Title: NIP1 (Eukaryotic translation initiation factor 3 subunit C), Candida albicans

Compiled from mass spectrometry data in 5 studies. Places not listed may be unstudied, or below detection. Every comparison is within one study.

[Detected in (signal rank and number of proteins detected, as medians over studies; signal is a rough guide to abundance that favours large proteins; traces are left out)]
* cultured cells; no. 270 of 3600 (3 studies, 160 to 370)
* bone marrow-derived macrophages (Mus musculus with Candida albicans); no. 1100 of 9300 (1 study)

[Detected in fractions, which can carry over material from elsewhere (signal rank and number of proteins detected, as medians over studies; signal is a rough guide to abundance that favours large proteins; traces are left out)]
* cultured cells, mitochondria; no. 190 of 2000 (1 study)